Gallus gallus ORMDL2 – ORM1-like protein 2

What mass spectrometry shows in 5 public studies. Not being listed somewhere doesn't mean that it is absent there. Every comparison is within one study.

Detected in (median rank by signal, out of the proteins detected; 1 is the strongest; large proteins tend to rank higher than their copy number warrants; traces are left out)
- brain | #2700 of 6300 (1 study)
- DT40 cells | #2700 of 5100 (2 studies, 2200 to 3300)
- midbrain | #3400 of 5800 (1 study)
- chondrogenic micromass culture | #3800 of 5900 (1 study)